**Prp16 (RNA helicase), Drosophila melanogaster**

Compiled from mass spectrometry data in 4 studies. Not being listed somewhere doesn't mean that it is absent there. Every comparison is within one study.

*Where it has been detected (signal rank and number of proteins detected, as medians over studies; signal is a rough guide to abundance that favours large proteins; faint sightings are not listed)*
* S2R+ cells	rank 1700 of 4200 (1 study)
* prepupa	rank 4800 of 6900 (1 study)

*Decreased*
* dissected guts of adult male Drosophila melanogaster; P. entomophila infection (6 h) vs uninfected: 1.8-fold (n=5)
* dissected guts of adult male Drosophila melanogaster; P. entomophila infection (16 h) vs uninfected: 2-fold (n=5)
* dissected guts of adult female Drosophila melanogaster; P. entomophila infection (16 h) vs uninfected: 2.2-fold (n=5)

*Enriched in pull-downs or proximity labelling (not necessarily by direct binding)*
* oligo-dT polyA+ RNA pull-downs from Drosophila S2 cells; formaldehyde crosslinked vs non-crosslinked: 10-fold (n=3)